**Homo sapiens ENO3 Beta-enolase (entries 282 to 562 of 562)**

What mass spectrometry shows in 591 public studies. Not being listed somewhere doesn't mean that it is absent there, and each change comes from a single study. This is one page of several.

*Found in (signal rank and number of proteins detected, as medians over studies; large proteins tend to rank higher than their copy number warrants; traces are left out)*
- pericytes (Homo sapiens with Human immunodeficiency virus 1 with Severe acute respiratory syndrome coronavirus 2)	no. 2900 of 6500 (1 study)
- LNCaP cells	no. 3200 of 7700 (2 studies, 1300 to 5100)
- H4 neuroglioma cells	no. 2100 of 3500 (1 study)
- T47D cells	no. 2500 of 4800 (1 study)
- LP-1 cells	no. 3300 of 8100 (1 study)
- A549 cells (Homo sapiens with Simian adenovirus Y25 with Severe acute respiratory syndrome coronavirus 2)	no. 2900 of 6400 (1 study)
- fibroblasts (Homo sapiens with Human betaherpesvirus 5)	no. 3000 of 6900 (1 study)
- UM-UC-3 cells	no. 2600 of 5200 (1 study)
- Ramos cells	no. 3000 of 6600 (1 study)
- EA.hy926 cells	no. 3300 of 7900 (2 studies, 310 to 6300)
- kidney	no. 2500 of 4400 (2 studies, 1200 to 3700)
- HGEK-16 gingival keratinocytes	no. 2100 of 3100 (1 study)
- OVCAR-3 cells	no. 3200 of 7300 (1 study)
- hippocampus	no. 2600 of 4800 (1 study)
- SW480 cells	no. 3400 of 7900 (5 studies, 52 to 5500)
- DU145 cells	no. 3000 of 6200 (2 studies, 2500 to 3500)
- hCMEC/D3 cells	no. 2200 of 3200 (1 study)
- embryoid bodies	no. 3300 of 7200 (1 study)
- HGEK-16 gingival keratinocytes (Homo sapiens with Aggregatibacter aphrophilus)	no. 2200 of 3300 (1 study)
- HGEK-16 gingival keratinocytes (Homo sapiens with Aggregatibacter aphrophilus with Aggregatibacter actinomycetemcomitans)	no. 2200 of 3300 (1 study)
- transplanted colon organoids	no. 3200 of 6700 (1 study)
- foreskin fibroblasts	no. 3700 of 9000 (1 study)
- K562 cells	no. 3400 of 7300 (9 studies, middle half 1500 to 4600)
- HCT116 cells	no. 3000 of 5700 (5 studies, 1400 to 4600)
- ERα-CALUX cells	no. 2800 of 4700 (1 study)
- iPSC-derived microglia	no. 3300 of 6500 (1 study)
- 2-cell embryo	no. 3200 of 6100 (1 study)
- Ewing sarcoma cells	no. 3500 of 7300 (1 study)
- VCaP cells	no. 3300 of 6300 (2 studies, 2100 to 4400)
- DKFZ-BT40 cells	no. 3100 of 5600 (1 study)
- cancer-associated fibroblasts	no. 3400 of 6700 (2 studies, 2500 to 4400)
- SEM cells	no. 3800 of 8100 (1 study)
- HMC3 cells	no. 3800 of 8200 (1 study)
- DKFZ-BT66 cells	no. 3200 of 5700 (1 study)
- OCI-AML3 cells	no. 2800 of 4300 (1 study)
- liver metastasis	no. 3600 of 7000 (1 study)
- OV231 cells	no. 3700 of 7200 (1 study)
- nasal mucosa	no. 2700 of 4000 (1 study)
- iPSC-derived cortical neurons	no. 3000 of 4600 (1 study)
- IGROV1 cells	no. 3200 of 5200 (1 study)
- SK-N-BE(2) cells	no. 3900 of 7600 (1 study)
- CD4+ T cells	no. 3100 of 4800 (2 studies, 840 to 5400)
- lung	no. 4200 of 8800 (3 studies, 1600 to 4400)
- skin tumor	no. 3700 of 6500 (1 study)
- K029A cells	no. 3700 of 6600 (1 study)
- lymphoma cell lines	no. 4400 of 9100 (1 study)
- endothelial colony forming cells	no. 4200 of 8300 (1 study)
- PEO1 cells	no. 3700 of 6300 (1 study)
- SKOV3-IP1 cells	no. 3800 of 6300 (1 study)
- GAMG cells	no. 4000 of 7000 (2 studies, 3800 to 4200)
- KURAMOCHI cells	no. 3400 of 5100 (1 study)
- microglia	no. 4100 of 7200 (1 study)
- kidney cortex	no. 3900 of 6200 (1 study)
- kidney tubulointerstitium	no. 4100 of 6800 (1 study)
- Huh7 cells	no. 4300 of 7600 (7 studies, 690 to 6800)
- giant cell tumor of bone cells	no. 4200 of 7000 (1 study)
- fibroblasts (Homo sapiens with Murine respirovirus)	no. 4300 of 7300 (1 study)
- testis	no. 3800 of 5700 (1 study)
- mesenchymal stem cells	no. 4200 of 6900 (2 studies, 3600 to 4800)
- KM12C cells	no. 4200 of 6800 (1 study)
- N/TERT-1 keratinocytes	no. 4400 of 6900 (1 study)
- GSC456 glioblastoma stem cells	no. 4500 of 7000 (1 study)
- NCI-H1568 cells	no. 4600 of 7200 (1 study)
- Ishikawa cells	no. 4500 of 6800 (1 study)
- PSN1 cells	no. 5100 of 8900 (1 study)
- RKO cells	no. 4700 of 7300 (2 studies, 4400 to 5000)
- osteosarcoma cells	no. 4700 of 7100 (1 study)
- Huh7 cells (Homo sapiens with Severe acute respiratory syndrome coronavirus 2)	no. 4900 of 7600 (1 study)
- white matter	no. 4700 of 6900 (1 study)
- 293T cells	no. 4900 of 7600 (1 study)
- 293T cells (Homo sapiens with Severe acute respiratory syndrome coronavirus 2)	no. 5000 of 7600 (1 study)
- mobilized peripheral blood CD34+ cells	no. 5200 of 8300 (1 study)
- prefrontal cortex	no. 5400 of 8500 (1 study)
- medulloblastoma tumor	no. 5400 of 8300 (1 study)
- leukemic stem/progenitor cells	no. 5300 of 7800 (1 study)
- NCI-H929 cells	no. 5600 of 8500 (1 study)
- lentoid bodies	no. 5700 of 8700 (1 study)
- NALM-6 cells	no. 5600 of 8100 (1 study)
- cultured cancer cells	no. 5800 of 8300 (1 study)

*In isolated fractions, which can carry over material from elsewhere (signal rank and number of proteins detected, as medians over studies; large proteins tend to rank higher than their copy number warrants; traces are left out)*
- colorectal cancer organoids, culture medium	no. 65 of 3700 (1 study)
- retina, extracellular vesicles	no. 43 of 1300 (1 study)
- A549 cells, late endosomes (Homo sapiens with Influenza A virus)	no. 110 of 7200 (1 study)
- HEK293F cells, nucleus	no. 97 of 5100 (1 study)
- liver, RIPA-soluble fraction	no. 110 of 2200 (1 study)
- H69AR cells, membranes	no. 69 of 830 (1 study)
- skeletal muscle, mitochondria-enriched fraction	no. 83 of 1100 (1 study)
- T cells, extracellular vesicles	no. 60 of 560 (1 study)
- blood, depleted of abundant proteins	no. 110 of 1100 (1 study)
- HCT116 cells, extracellular vesicles	no. 90 of 630 (1 study)
- brain microvascular endothelial cells, extracellular vesicles	no. 210 of 2900 (1 study)
- HIPEC cells, extracellular vesicles	no. 200 of 2200 (1 study)
- myotubes, culture medium	no. 210 of 2500 (1 study)
- middle frontal gyrus, membranes	no. 190 of 1700 (1 study)
- HIPEC cells, extracellular vesicles (Homo sapiens with Human betaherpesvirus 5)	no. 230 of 2300 (1 study)
- HBEC34-KT cells, culture medium	no. 380 of 5000 (1 study)
- brain white matter, myelin	no. 360 of 4600 (1 study)
- primary hepatocytes, culture medium	no. 160 of 870 (1 study)
- blood plasma, extracellular vesicles	no. 240 of 1700 (2 studies, 100 to 380)
- HEK293 cells, soluble fraction	no. 380 of 4300 (1 study)
- liver, RIPA-insoluble fraction	no. 230 of 1600 (1 study)
- angular gyrus, sarkosyl-insoluble fraction	no. 370 of 4000 (1 study)
- N/TERT keratinocytes, culture medium	no. 160 of 740 (1 study)
- MDA-MB-231 cells, exosomes	no. 150 of 530 (1 study)
- glioblastoma cells, mitochondria-associated membranes	no. 630 of 7500 (1 study)
- amniotic mesenchymal stem cells, culture medium	no. 230 of 970 (1 study)
- MRC-5 cells, membranes	no. 220 of 870 (1 study)
- urine, extracellular vesicles	no. 330 of 1800 (2 studies, 220 to 440)
- retina, lysis buffer extract	no. 550 of 4400 (1 study)
- C91/PL cells, virions (Homo sapiens with Human T-lymphotropic virus 1)	no. 380 of 2100 (1 study)
- amniotic epithelial cells, culture medium	no. 250 of 890 (1 study)
- MDA-MB-231 cells, culture medium	no. 320 of 1400 (2 studies, 89 to 550)
- blood serum, depleted of abundant proteins	no. 350 of 1200 (1 study)
- foreskin fibroblasts, cytoplasm	no. 850 of 5900 (1 study)
- iPSC-derived cardiomyocytes, culture medium	no. 440 of 1500 (1 study)
- liver, low-speed pellet	no. 810 of 3600 (1 study)
- cancer-associated fibroblasts, culture medium	no. 860 of 4100 (1 study)
- HCT116 cells, membranes	no. 670 of 2400 (1 study)
- colorectal cancer cell lines, culture medium	no. 880 of 4100 (1 study)
- lung cancer cell lines, culture medium	no. 940 of 4100 (1 study)
- BLaER1 cells, chromatin	no. 1000 of 4800 (1 study)
- MOLM-14 cells, extracellular vesicles	no. 840 of 2800 (1 study)
- liver, microsomes	no. 1000 of 3800 (1 study)
- SW480 cells, culture medium	no. 1000 of 3700 (2 studies, 640 to 1400)
- iPSC-derived cardiac fibroblast matrix, decellularized extracellular matrix	no. 1300 of 5700 (1 study)
- pancreatic cancer cell lines, culture medium	no. 1200 of 4100 (1 study)
- K562 cells, NP-40-soluble fraction	no. 1400 of 5400 (1 study)
- HEK293T cells, microsomes	no. 1600 of 6400 (1 study)
- A549 cells, early endosomes (Homo sapiens with Influenza A virus)	no. 1700 of 7400 (1 study)
- LAPC-4 cells, extracellular vesicles	no. 1600 of 5600 (1 study)
- Huh7 cells, cytoplasm	no. 1700 of 5700 (1 study)

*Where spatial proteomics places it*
- cytosol	U2OS cells, SGBS preadipocytes, A549 cells

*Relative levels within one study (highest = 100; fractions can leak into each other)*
- haematopoietic and lymphoid cancer cell lines 100, soft tissue cancer cell lines 80, skin cancer cell lines 66, kidney cancer cell lines 65, down to biliary tract cancer cell lines 31
- BT-549 cells 100, HCC70 cells 92, SK-BR-3 cells 78, HCC1954 cells 62, down to HCC1569 cells 44
- MDA-MB-157 cells 100, SUM149PT cells 58, BT-20 cells 49, HCC38 cells 48, down to HCC1419 cells 35
- BT-549 cells 100, MDA-MB-231 cells 82, HCC2157 cells 48, HCC1937 cells 47, down to SUM185PE cells 31
- hepatocytes 100, hepatic stellate cells 1
- embryoid bodies 100, induced pluripotent stem cells 25, foreskin fibroblasts 24
- embryoid bodies 100, foreskin fibroblasts 32, embryonic stem cells 27
- TT cells 100, COR-L24 cells 22, KYSE-270 cells 1, SU.86.86 cells 1
- adipocytes 100, white adipose tissue 72, stromal vascular fraction 37
- U2OS cells 100, RPE1 cells 77, HCT116 cells 51, HEK293T cells 34
- Hep3B cells 100, HuH-6 cells 55, HepG2 cells 52, HLE cells 49, down to PH5CH hepatocytes 12
- BLM cells 100, Jurkat cells 78, LPS141 cells 75, A431 cells 70, down to MCF7 cells 37
- Hep3B cells 100, Huh-6 cells 56, HepG2 cells 52, HLE cells 49, down to PH5CM-LTb1 cells 8
- IGROV1 cells 100, ES-2 cells 83, NIH:OVCAR-3 cells 82, OVSAHO cells 73, down to CaOV3 cells 22
- fractions of neural stem cells: cytosol 100, whole 83, nucleus 23

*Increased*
- human 22Rv1 prostate cancer cells; PeS-9 (4 µM, 48 h) vs DMSO vehicle: quantified only in PeS-9 48 h (n=3)
- extracellular vesicles isolated from human amniotic fluid; term vs second trimester gestation: 2.4x (n=6)
- primary human brain astrocytes cultured from healthy cortical tissue; SARS-CoV-2 infection vs mock: 1.4x (n=3)
- primary human brain astrocytes cultured from healthy cortical tissue; HIV-1 and SARS-CoV-2 co-infection vs mock: 1.4x (n=3)
- primary B cells isolated from human peripheral blood and cultured; EBV infection (4 days) vs uninfected: 1.3x (n=3)
- primary B cells isolated from human peripheral blood and cultured; EBV infection (7 days) vs uninfected: 1.5x (n=3)
- primary B cells isolated from human peripheral blood and cultured; EBV infection (14 days) vs uninfected: 1.7x (n=3)
- primary B cells isolated from human peripheral blood and cultured; EBV infection (28 days) vs uninfected: 1.5x (n=3)
- human C3A hepatocellular carcinoma cells; 3D culture vs 2D culture: 2.2x (n=3)
- human Calu-3 cells; SARS-CoV-2 infection (24 h) vs mock: 1.4x (n=3)
- human Calu-3 lung adenocarcinoma cells; alpha variant SARS-CoV-2 (3 days) vs not infected: 2.6x (n=3)
- human Calu-3 lung adenocarcinoma cells; ancestral SARS-CoV-2 (7 days) vs not infected: 1.4x (n=3)
- human Calu-3 lung adenocarcinoma cells; alpha variant SARS-CoV-2 (7 days) vs not infected: 1.5x (n=3)
- human cerebral organoids derived from stem cells; day 25 vs day 0 of differentiation: 1.9x (n=4)
- human cerebral organoids derived from stem cells; day 43 vs day 0 of differentiation: 1.4x (n=4)
- embryoid bodies differentiated from human hi12 iPSCs vs human hi12 induced pluripotent stem cells; embryoid bodies vs iPSCs: 4x (n=3)
- embryoid bodies differentiated from human H9 embryonic stem cells vs human H9 embryonic stem cells; embryoid body differentiation vs undifferentiated stem cells: 3.6x (n=3)
- human embryonic stem cell-derived skeletal muscle myotubes (GENEA016 line) differentiated in culture; testosterone, follistatin and myokine cocktail combined vs untreated: 2.3x (n=3)
- human embryonic stem cell-derived skeletal muscle myotubes (GENEA016 line) differentiated in culture; follistatin vs untreated: 2.7x (n=3)
- human HT-1080 fibrosarcoma cells; elesclomol with CuCl2 vs vehicle (DMSO): 1.6x (n=3)
- induced hepatocytes differentiated from human iPSCs in culture vs human induced pluripotent stem cells; induced hepatocytes vs iPSCs, both control: 2.1x (n=5)
- H9 human embryonic stem cells differentiating into induced neurons by NGN2 induction; day 2 vs day 0 of neuronal differentiation: 3.9x (n=2)
- H9 human embryonic stem cells differentiating into induced neurons by NGN2 induction; day 4 vs day 0 of neuronal differentiation: 4.3x (n=2)
- H9 human embryonic stem cells differentiating into induced neurons by NGN2 induction; day 6 vs day 0 of neuronal differentiation: 4.7x (n=2)
- H9 human embryonic stem cells differentiating into induced neurons by NGN2 induction; day 8 vs day 0 of neuronal differentiation: 5x (n=2); this study has 2 more such comparisons
- human iPSC-derived cells carrying doxycycline-inducible NGN2, cultured feeder-free; day 7 of neuronal induction vs undifferentiated iPSCs: 13x (n=3)
- human iPSC-derived cells carrying doxycycline-inducible NGN2, cultured feeder-free; day 14 of neuronal induction vs undifferentiated iPSCs: 6x (n=3)
- human iPSC-derived cardiomyocytes; day 60 vs day 5 of maturation, wild type: 25x (n=3)
- human iPSC-derived cardiomyocytes; day 60 vs day 5 of maturation, cTnC D65A mutant: 10x (n=3)
- human KOLF2.1J iPSCs differentiated into neurons in culture; day 10 of neuronal differentiation vs undifferentiated iPSCs: 1.6x (n=5)
- human KOLF2.1J iPSCs differentiated into neurons in culture; day 14 of neuronal differentiation vs undifferentiated iPSCs: 1.6x (n=5)
- human NGN3-inducible iPSC-derived neurons (NGN3m line) differentiated in culture; day 5 vs day 3 of doxycycline-induced NGN3 differentiation: 1.5x (n=3)
- human Ff-I01 iPSCs differentiated into hepatocyte-like cells in 2D culture; day 4 of differentiation vs day 0 iPSCs: 3.3x (n=2)
- culture medium of human kidney PDGFRβ+ mesenchymal cells; TGF-β1 (72 h) vs untreated: 1.9x (n=3)
- culture medium of human kidney PDGFRβ+ mesenchymal cells; TGF-β1 (96 h) vs untreated: 1.9x (n=3)
- immortalized human KM155C25 skeletal muscle satellite cells; differentiation day 1 (24 h) vs proliferating myoblasts (day -1): 1.5x (n=3)
- immortalized human KM155C25 skeletal muscle satellite cells; differentiation day 2 (48 h) vs proliferating myoblasts (day -1): 2.9x (n=3)
- immortalized human KM155C25 skeletal muscle satellite cells; differentiation day 3 (72 h) vs proliferating myoblasts (day -1): 6.9x (n=3)
- immortalized human KM155C25 skeletal muscle satellite cells; differentiation day 4 (96 h) vs proliferating myoblasts (day -1): 11x (n=3)
- human LM3 hepatocellular carcinoma cells; MALAT1 knockdown vs negative control: 1.6x (n=3)
- human LUHMES cells differentiated towards neurons in culture; day 15 of differentiation vs day 0, wild type: 3.9x (n=3)
- human MCF7 breast cancer cells; long-term estrogen deprivation vs parental regular medium: 3.8x (n=3)
- human MM.1S multiple myeloma cells; E14 (1 µM, 18 h) vs DMSO: 1.6x (n=4)
- human MO3.13 oligodendroglial cell line; PMA (96 h) vs untreated: 3.8x (n=3)
- human MO3.13 oligodendroglial cell line; PMA vs untreated: 2.7x (n=3)
- immortalized human skeletal muscle cells (7304.1 line) in differentiation medium; USP18 knockdown vs control siRNA, both in differentiation medium: 2.5x (n=3)
- immortalized human skeletal muscle cells (7304.1 line) in differentiation medium vs immortalized human skeletal muscle cells (7304.1 line) in proliferation medium; differentiation medium vs proliferation medium: 6.1x (n=3)
- primary human myotubes differentiated in culture from skeletal muscle myoblasts in serum-free medium; IGF1 supplementation vs none, day 3 of differentiation: 2.5x (n=4)
- primary human myotubes differentiated in culture from skeletal muscle myoblasts in serum-free medium; IGF1 supplementation vs none, day 5 of differentiation: 2.3x (n=4)
- primary human myotubes differentiated in culture from skeletal muscle myoblasts in serum-free medium; IGF1 supplementation vs none, day 7 of differentiation: 2x (n=4)
- primary human myotubes differentiated in culture from skeletal muscle myoblasts in serum-free medium; IGF1 supplementation vs none, day 8 of differentiation: 1.9x (n=4); this study has 4 more such comparisons
- culture supernatant of human N/TERT keratinocytes grown on fibronectin; HPV8-E7 wild type vs empty vector: 1.6x (n=6)
- human PANC-1 pancreatic cancer cells; RMC-7977 (168 h) vs DMSO: 2.5x (n=3)
- single human PC3 prostate cancer cells; cisplatin-induced drug-resistant cells vs parental: 2.9x (n=72)
- human RD embryonal rhabdomyosarcoma cells; STAU1 knockdown vs control: 4.7x (n=3)
- human ReNcell neural stem cells differentiated into neurons; day 8 vs day 0 of neuronal induction, 2D culture: 1.8x (n=2)
- human ReNcell neural stem cells differentiated into neurons; day 18 vs day 0 of neuronal induction, 2D culture: 2x (n=2)
- human SH-SY5Y neuroblastoma cells; retinoic acid (7 days) vs vehicle: 2.8x (n=3)
- human SKOV3-IP1 ovarian cancer cells; 500 nM decitabine vs untreated: 3.9x (n=3)
- human SW620 colorectal adenocarcinoma cells vs human SW480 colorectal adenocarcinoma cells; SW620 vs SW480 cells: 2.2x (n=3)
- post-mortem middle temporal lobe grey matter from human donors; early-onset Alzheimer's disease vs age-matched cognitively unimpaired younger controls: 1.7x (n=11)
- human U-2 OS osteosarcoma cells; 32 °C vs 37 °C in non-silencing control cells: 2.2x (n=4)
- human WaGa Merkel cell carcinoma cells; TA shRNA knockdown vs no knockdown, both with doxycycline for 9 days: quantified only in TA knockdown (n=3)
- human WERI-RB1 retinoblastoma cells; etoposide-resistant WERI-ETOR vs parental WERI-RB1: 1.8x (n=5)

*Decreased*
- human 22Rv1 prostate cancer cells vs human RWPE-1 benign prostate epithelial cells; 22Rv1 prostate cancer cells vs benign RWPE-1 cells, both in MEM: 2.5x (n=3)
- human A375 melanoma cells; gemcitabine (20 nM, 24 h) vs untreated: 1.7x (n=3)
- cultured human cells; STM METTL3 inhibitor vs DMSO: 1.4x (n=4)
- adipocytes differentiated in culture from stromal vascular fraction cells of human subcutaneous adipose tissue; rosiglitazone vs solvent control: 1.6x (n=7)
- left ventricular heart tissue of humans; Barth syndrome vs non-failing donors: 2.4x (n=13)
- CD34-positive hematopoietic stem cells from mobilized peripheral blood of healthy donors, expanded in vitro; 14 days on 3D PDMS scaffolds vs day 0: 2.5x (n=4)
- human Hep3B hepatoma cells with endogenous PNPLA3 (HiBiT-tagged); PNPLA3-I148M vs wild-type PNPLA3: 1.4x (n=8)
- human Hep3B hepatoma cells with endogenous PNPLA3 (HiBiT-tagged); PNPLA3-I148M vs wild-type PNPLA3, both treated with oleic acid for 16 h: 1.4x (n=8)
- 3D spheroids of primary human hepatocytes; serum-free substitute vs fetal bovine serum at seeding, 1 week culture: 2.3x (n=4)
- 3D spheroids of primary human hepatocytes; serum-free substitute vs fetal bovine serum at seeding, 2 weeks culture: 2.1x (n=4)
- 3D spheroids of primary human hepatocytes; serum-free substitute vs fetal bovine serum at seeding, 3 weeks culture: 1.7x (n=4)
- human HFFF-TERT fibroblasts; MG132 (from 2 h after infection) vs no MG132, in vaccinia virus infection at 12 h: 1.5x (n=3)
- human hiPSC-derived Ngn2-induced neurons vs human hiPSCs; Ngn2-induced neurons (18 days) vs hiPSCs: 6.2x (n=2)
- human induced pluripotent stem cells 201B7 vs human dermal fibroblasts HDF1388 in culture; iPSC 201B7 vs parental dermal fibroblasts: 5.7x (n=3)
- human Ff-I01 iPSCs differentiated into hepatocyte-like cells in 2D culture; day 13 of differentiation vs day 0 iPSCs: 2x (n=3)
- human Ff-I01 iPSCs differentiated into hepatocyte-like cells in 2D culture; day 17 of differentiation vs day 0 iPSCs: 4.6x (n=2)
- human Ff-I01 iPSCs differentiated into hepatocyte-like cells in 2D culture; day 21 of differentiation vs day 0 iPSCs: 3.2x (n=3)
- left ventricular myocardium of human hearts; HFrEF without right ventricular dysfunction vs non-failing donor hearts: 1.8x (n=10)
- left ventricular myocardium of human hearts; HFrEF with right ventricular dysfunction vs non-failing donor hearts: 2x (n=10)
- liver tissue of hepatocellular carcinoma patients; hepatocellular carcinoma tumor vs matched adjacent non-tumor tissue: 15x (n=8)
- formalin-fixed paraffin-embedded liver tissue from patients with hepatocellular carcinoma; lymphocyte-rich hepatocellular carcinoma vs adjacent normal tissue: 8x (n=13)
- immune cell-depleted cell pellets (tumor, hepatocyte and stromal cells) from liver tissue of patients with hepatocellular carcinoma; hepatocellular carcinoma tumor vs adjacent non-tumorous liver: 24x (n=29)
- RIPA-soluble protein fraction of human liver tissue; severe alcohol-related hepatitis vs healthy liver: 2.6x (n=11)
- RIPA-soluble protein fraction of human liver tissue; alcohol-related cirrhosis vs healthy liver: 2.4x (n=11)
- liver tissue of adults; autoimmune hepatitis vs metabolic dysfunction-associated steatotic liver disease: 1.8x (n=15)
- human LNCaP prostate cancer cells vs human RWPE-1 benign prostate epithelial cells; LNCaP prostate cancer cells vs benign RWPE-1 cells, both in MEM: 2x (n=3)
- human LX2 hepatic stellate cells; 25% cell-free amniotic fluid vs serum-free medium alone: 5.4x (n=3)
- human LX2 hepatic stellate cells; TGFb vs serum-free medium alone: 4.7x (n=3)
- human MDA-MB-231 breast cancer cells; PLXNB2 siRNA knockdown vs control siRNA, both as clusters: 1.8x (n=3)
- human MDA-MB-231 breast cancer cells; palbociclib (7 days) vs DMSO, in serum-containing medium: 1.4x (n=2)
- human MDA-MB-231 breast cancer cells; palbociclib (7 days) vs DMSO, serum-free medium for the last 24 h: 1.5x (n=3)
- serum-free culture medium of human MDA-MB-231 breast cancer cells; palbociclib (7 days) vs DMSO: 1.8x (n=3)
- human PaTu-8902 pancreatic cancer cells; 500 nM brequinar (7 days) vs DMSO: 1.6x (n=3)
- human ReNcell neural stem cells differentiated into neurons; day 18 vs day 0 of neuronal induction, 3D culture: 1.4x (n=2)
- human induced pluripotent stem cell-derived retinal pigment epithelium monolayers; 12 h after enzymatic dissociation vs undissociated monolayer: 1.4x (n=3)
- human induced pluripotent stem cell-derived retinal pigment epithelium monolayers; 48 h after enzymatic dissociation vs undissociated monolayer: 2.2x (n=3)
- human SH-SY5Y neuroblastoma cells; differentiated vs undifferentiated, wild type: quantified only in Undiff WT (n=3)
- human SH-SY5Y neuroblastoma cells; retinoic acid in 3% FBS for 6 days vs undifferentiated: 1.7x (n=3)
- human SH-SY5Y neuroblastoma cells; differentiation for 10 days vs undifferentiated, wild type: 1.9x (n=3)
- human SK-N-BE2 neuroblastoma cells expressing Cas9; MPP8 knockout vs non-targeting control: 1.5x (n=3)
- formalin-fixed paraffin-embedded testis biopsies from men with azoospermia; Sertoli cell only syndrome vs obstructive azoospermia with normal spermatogenesis: 1.9x (n=9)
- human U251 glioblastoma cells under continuous temozolomide treatment; temozolomide for 6 days vs untreated: 1.8x (n=5)
- human U-2 OS osteosarcoma cells; CPSF6 knockdown vs non-silencing control, both at 32 °C: 3.3x (n=4)
- human U-2 OS osteosarcoma cells; 39 °C vs 37 °C in non-silencing control cells: 1.6x (n=4)

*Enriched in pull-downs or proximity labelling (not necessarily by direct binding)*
- anti-FLAG pull-downs from human 293 cells transfected with FLAG-AK2 vs anti-FLAG pull-downs from human 293 cells transfected with empty vector; FLAG-AK2 pull-down vs empty vector pull-down, both SDA crosslinked in cells: 5x (n=3)
- immunoprecipitates from human chronic lymphocytic leukemia cells vs immunoprecipitates from human B-cell lysates; TCL1A antibody pull-down vs IgG isotype control: quantified only in CLL TCL1A IP (n=3)
- anti-IGF2BP3 or control IgG immunoprecipitates from human HCT116 cells; anti-IGF2BP3 pull-down vs control IgG, DMSO vehicle: quantified only in IGF2BP3 DMSO (n=3)
- anti-IGF2BP3 or control IgG immunoprecipitates from human HCT116 cells; anti-IGF2BP3 pull-down vs control IgG, tunicamycin: quantified only in IGF2BP3 tunicamycin (n=3)
- anti-IGF2BP3 or control IgG immunoprecipitates from human HCT116 cells; anti-IGF2BP3 pull-down with RNase wash vs control IgG, DMSO vehicle: quantified only in IGF2BP3 DMSO RNase (n=3)

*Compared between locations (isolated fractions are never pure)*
- Homo sapiens; primary adipocytes vs stromal vascular fraction: 2.7x higher (n=7)
- extracellular vesicles isolated by density gradient from postmortem brain tissue of individuals with Alzheimer's disease; density fraction 7 (mitochondria-enriched EVs) vs fraction 4 (endo-lysosomal-enriched EVs): 2x lower (n=8)
- Homo sapiens CD4+ T cells; nucleus vs cytosol, resting cells: 6.2x lower (n=3)
- Homo sapiens foreskin fibroblasts; nuclear vs cytoplasmic fraction, mock-infected: 10x lower (n=3)
- Homo sapiens; immortalized HCMEC/D3 cells vs primary HBMVEC: 1.5x higher (n=3)
- Homo sapiens HEK293F cells; nuclear fraction vs cytoplasmic fraction: 4x lower (n=4)
- human HEK293T cells expressing cleavable epitope-tagged REEP5; microsomes vs cell lysate: 1.3x lower (n=3)
- Homo sapiens; hepatic stellate cells vs hepatocytes: 250x lower (n=3)
- Homo sapiens; HepG2 cells vs PH5CH hepatocytes: 4.4x higher (n=3)
- Homo sapiens iPSC-derived cortical neurons; neurites vs somata, wild-type ZNF804A: 2.2x higher (n=5)
- Homo sapiens; KURAMOCHI vs OVSAHO cells: 2.9x lower (n=6)
- Homo sapiens; KURAMOCHI vs NIHOVCAR3 cells: 3x lower (n=6)
- serum-free conditioned medium of human MRC5 lung fibroblasts; extracellular vesicle fraction vs soluble factor fraction: 4x lower (n=5)
- human neural stem cells; nucleus vs whole cell input: 2.9x lower (n=4)
- human neural stem cells; nucleus vs cytosol: 3.7x lower (n=4)
- Homo sapiens skeletal muscle; type II vs type I fibers, before training: 2.6x higher (n=12)
- Homo sapiens skeletal muscle; type II vs type I fibers, before training: 2.2x higher (n=12)
- Homo sapiens skeletal muscle fibers; fast-twitch vs slow-twitch fibers, before training: 2.1x higher (n=5)
- Homo sapiens; type 2 vs type 1 fibres, before training: 1.6x higher (n=4)
- Homo sapiens; whole adipose tissue vs stromal vascular fraction: 1.8x higher (n=7)

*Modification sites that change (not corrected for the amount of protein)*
- K89 ubiquitylation (GlyGly on lysine) (P13929): left atrial appendage tissue of patients undergoing cardiac valve surgery; atrial fibrillation vs sinus rhythm: 1.6x lower (n=3)
- S40 phosphorylation (P13929): human DLD-1 cells; 10% serum (10 min) vs untreated: 1.6x lower (n=4)